ABLIM1 Actin binding LIM protein 1, Gallus gallus

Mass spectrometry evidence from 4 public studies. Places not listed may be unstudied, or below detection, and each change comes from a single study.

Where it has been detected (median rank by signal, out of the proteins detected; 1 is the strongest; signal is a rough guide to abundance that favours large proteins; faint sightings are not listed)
• brain	#3000 of 6300 (1 study)
• liver	#3500 of 5300 (1 study)
• bursa of Fabricius (Gallus gallus with Reticuloendotheliosis virus)	#3800 of 5600 (1 study)

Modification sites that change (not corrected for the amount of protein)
• S614 phosphorylation (E1BS96): 4 h incubation at 37.8 °C vs diapause — chicken embryos (blastoderm) — 2.2-fold lower (n=3)